# Lcat – Phosphatidylcholine-sterol acyltransferase, Mus musculus

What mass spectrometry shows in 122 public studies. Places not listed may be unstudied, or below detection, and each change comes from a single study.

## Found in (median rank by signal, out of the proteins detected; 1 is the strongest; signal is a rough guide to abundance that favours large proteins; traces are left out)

- ascites | rank 130 of 1500 (2 studies, 120 to 130)
- blood plasma (Mus musculus with Candida albicans) | rank 98 of 450 (1 study)
- synovial fluid | rank 230 of 2000 (1 study)
- blood plasma | rank 120 of 440 (19 studies, middle half 100 to 120)
- blood serum | rank 110 of 350 (7 studies, 89 to 250)
- fetal liver HSPCs | rank 360 of 3800 (1 study)
- afferent mesenteric lymph | rank 110 of 330 (1 study)
- efferent mesenteric lymph | rank 150 of 350 (1 study)
- cerebrospinal fluid | rank 280 of 1100 (7 studies, 190 to 440)
- bronchoalveolar lavage fluid | rank 600 of 1300 (2 studies, 530 to 660)
- calvaria | rank 1200 of 4600 (1 study)
- urine | rank 1100 of 2000 (1 study)
- blood myeloid cells | rank 1900 of 6000 (1 study)
- pelvis | rank 2200 of 6100 (1 study)
- hepatocytes | rank 2700 of 6600 (3 studies, 2200 to 4300)
- gonadal adipose tissue | rank 2700 of 6400 (1 study)
- liver | rank 2700 of 5500 (51 studies, middle half 2300 to 3300)
- subcutaneous white adipose tissue | rank 2900 of 6100 (3 studies, 2800 to 3700)
- quadriceps muscle | rank 2700 of 4000 (1 study)
- heart left ventricle | rank 3000 of 5000 (1 study)
- heart | rank 3200 of 5500 (7 studies, 420 to 3900)
- adipose tissue | rank 3500 of 6500 (1 study)
- kidney | rank 3400 of 5900 (4 studies, 2700 to 4100)
- brown adipose tissue | rank 3400 of 5600 (2 studies, 3100 to 3800)
- epididymal white adipose tissue | rank 3800 of 6700 (2 studies, 3600 to 4000)
- lung | rank 4100 of 7000 (5 studies, 2000 to 4900)
- spleen | rank 4800 of 8800 (2 studies)
- cultured microglia | rank 4400 of 7000 (1 study)
- primary myoblasts | rank 4100 of 6000 (1 study)
- bone marrow | rank 4200 of 6200 (1 study)

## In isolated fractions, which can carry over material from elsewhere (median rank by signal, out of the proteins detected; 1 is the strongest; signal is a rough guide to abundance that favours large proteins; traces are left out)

- blood serum, HDL | rank 40 of 610 (1 study)
- blood serum, glycoprotein enrichment | rank 49 of 600 (1 study)
- blood serum, LDL | rank 44 of 400 (1 study)
- blood serum, depleted of abundant proteins | rank 86 of 740 (5 studies, 24 to 450)
- blood serum, VLDL | rank 150 of 960 (1 study)
- primary hepatocytes, culture medium | rank 350 of 2900 (1 study)
- brain endothelial cells, extracellular vesicles | rank 1400 of 4900 (1 study)

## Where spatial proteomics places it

- cytoplasm (UniProt gives secreted) | liver

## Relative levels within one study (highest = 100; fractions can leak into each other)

- liver 100, heart 94, subcutaneous white adipose tissue 64, gonadal adipose tissue 60, down to spleen 22

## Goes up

- blood plasma of C57BL/6J wild-type mice | Candida albicans infection vs naive, in wild-type mice | 2.1-fold (n=6)
- blood plasma of 8-week-old C57BL/6J wild-type mice | yeast infection (72 h) vs naive, in wild-type mice | 2.2-fold (n=6)
- serum of adult male DBA/2 mice | malaria-associated ARDS at 7 days post-infection vs uninfected control | 2.6-fold (n=4)
- serum of adult male DBA/2 mice | malaria-associated ARDS at 9 days post-infection vs uninfected control | 1.7-fold (n=4)
- tibial bone marrow of adult male C57BL/6JCrl mice | adenine-induced chronic kidney disease vs control diet, both vehicle-treated | 1.6-fold (n=5)
- cerebrospinal fluid of mice | A30P alpha-synuclein transgenic vs wild type, at 18 months of age | 1.7-fold (n=6)
- cerebrospinal fluid of mice | 18 months vs 3 months of age, A30P transgenic | 1.5-fold (n=6)
- intestinal epithelial cells isolated from the colon of mice | wild-type Citrobacter rodentium infection vs uninfected | 1.6-fold (n=2)
- liver of mice | HPRT1 DsiRNA lipid nanoparticles vs no lipid nanoparticles, wild type | 2.4-fold (n=3)
- pancreas of mice | cerulein-induced acute pancreatitis vs sham | 1.9-fold (n=6)
- back skin of adult mice | imiquimod with vehicle gel vs vehicle gel only | 2.3-fold (n=6)
- tears of adult female mice | corneal abrasion (18 h) vs basal, in Pax6+/- mutant mice | quantified only in Female mutant abraded (n=5)

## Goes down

- primary CD4+ T cells from mice transduced with a Foxk1 vector vs primary CD4+ T cells from mice transduced with an empty vector | FOXK1 overexpression vs empty vector, both activated with CD3/CD28 for 24 h | 1.7-fold (n=4)
- primary CD4+ T cells from mice transduced with a Foxk1 vector vs primary CD4+ T cells from mice transduced with an empty vector | FOXK1 overexpression vs empty vector, both activated with CD3/CD28 for 48 h | 1.8-fold (n=4)
- hearts of adult C57BL/6J mice | Alpk3 W1538X mutant (control AAV9) vs wild type | 1.5-fold (n=5)
- livers of adult female mice after 24 h fasting | hepatocyte Tsc1 knockout vs wild type | 1.4-fold (n=4)
- livers of adult female mice after 24 h fasting | hepatocyte Tsc1 knockout with RagA GTP vs wild type | 1.6-fold (n=4)
- primary hepatocytes isolated from liver of adult male C57BL/6NTac mice and 2D-cultured vs liver of adult male C57BL/6NTac mice | 24 h 2D culture of primary hepatocytes vs whole liver | 2.4-fold (n=8)
- sorted male germ cells from mouse testis | zygotene vs leptotene spermatocytes | 1.7-fold (n=3)